# BMAL1 chromatin immunoprecipitation versus IgG control in mouse liver at ZT7

Livers from male and female C57BL/6N mice were collected seven hours after lights-on (ZT7), when CLOCK/BMAL1 binding to chromatin peaks in the liver. The tissue was crosslinked with formaldehyde, and nuclear chromatin was sheared and immunoprecipitated with an antibody against BMAL1 or with non-specific IgG. BMAL1 is a bHLH-PAS transcription factor that pairs with CLOCK, or its paralog NPAS2, to drive circadian gene expression. Proteins enriched over the IgG control are candidate members of chromatin-bound BMAL1 complexes.

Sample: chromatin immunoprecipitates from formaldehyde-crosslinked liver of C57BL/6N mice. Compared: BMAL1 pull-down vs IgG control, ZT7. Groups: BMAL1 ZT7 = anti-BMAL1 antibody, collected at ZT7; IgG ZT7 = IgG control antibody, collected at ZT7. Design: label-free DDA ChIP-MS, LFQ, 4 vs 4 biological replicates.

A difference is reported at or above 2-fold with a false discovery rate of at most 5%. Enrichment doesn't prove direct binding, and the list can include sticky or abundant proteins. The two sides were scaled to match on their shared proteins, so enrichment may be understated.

Of 2734 proteins compared, 40 were enriched.

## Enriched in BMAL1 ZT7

| gene | accession | fold change | replicates agreeing | q |
| --- | --- | --- | --- | --- |
| Ppfibp2 | O35711 | 25-fold | 4/4 | 0.03 |
| Phldb2 | Q8K1N2 | 16-fold | 4/4 | 0.03 |
| Ppm1a | P49443 | 9.6-fold | 4/4 | 0.03 |
| Rbm27 | Q5SFM8 | 8.8-fold | 4/4 | 0.02 |
| Erc1 | Q99MI1 | 6.8-fold | 4/4 | 0.02 |
| Ppfibp1 | Q8C8U0 | 6.8-fold | 4/4 | 0.02 |
| Usp10 | P52479 | 3.3-fold | 4/4 | 0.04 |
| Tns2 | Q8CGB6 | 2.9-fold | 4/4 | 0.03 |
| Farp1 | F8VPU2 | 2.8-fold | 4/4 | 0.05 |
| Prox1 | P48437 | 2.7-fold | 4/4 | 0.02 |
| Rigi | Q6Q899 | 2.5-fold | 4/4 | 0.04 |

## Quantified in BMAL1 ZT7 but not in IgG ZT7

| gene | accession | replicates detected |
| --- | --- | --- |
| Plekha5 | E9Q6H8 | 4/4 |
| Bmal1 | Q9WTL8 | 4/4 |
| Clock | O08785 | 4/4 |
| Huwe1 | Q7TMY8 | 4/4 |
| Ubr2 | Q6WKZ8 | 4/4 |
| Wiz | O88286 | 4/4 |
| Npas2 | P97460 | 4/4 |
| Msrb1 | Q9JLC3 | 4/4 |
| Arvcf | P98203 | 4/4 |
| Phf3 | B2RQG2 | 4/4 |
| Hivep2 | Q3UHF7 | 4/4 |
| Elac2 | Q80Y81 | 4/4 |
| Ints3 | Q7TPD0 | 4/4 |
| Hdgfl3 | Q9JMG7 | 4/4 |
| Cad | B2RQC6 | 4/4 |
| Tram1 | Q91V04 | 4/4 |
| Ngly1 | Q9JI78 | 4/4 |
| Fam91a1 | Q3UVG3 | 4/4 |
| Clk3 | O35492 | 4/4 |
| Ubxn4 | Q8VCH8 | 4/4 |
| Nckap1 | P28660 | 4/4 |
| Tubg1/Tubg2 | P83887 | 4/4 |
| Rab6a/Rab6b | P35279 | 4/4 |
| Zfp62 | Q8C827 | 4/4 |
| Eif1ax | Q8BMJ3 | 4/4 |
| Stag2 | O35638 | 4/4 |
| Sall1 | Q9ER74 | 4/4 |
| Srek1 | Q8BZX4 | 4/4 |
| Ighv1-23 | A0A0A6YVW3 | 4/4 |

The bait was detected only in the BMAL1 pull-downs, as were its partners CLOCK and NPAS2, and the homeodomain factor PROX1 was enriched. Several of the most enriched proteins, such as liprin-beta-1 and -2, ELKS (Erc1) and PHLDB2, are cytoplasmic or adhesion scaffolds rather than chromatin factors. They may reflect cross-reactivity of this antibody, so enrichment with a single antibody is not proof of a true interaction.